GM3 18:0

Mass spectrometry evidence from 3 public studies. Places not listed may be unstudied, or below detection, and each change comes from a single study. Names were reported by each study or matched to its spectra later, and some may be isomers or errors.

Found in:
  epididymal adipose tissue (Mus musculus) | 1 study
  skeletal muscle (Mus musculus) | 1 study
  entorhinal cortex (Mus musculus) | 1 study
  primary visual cortex (Mus musculus) | 1 study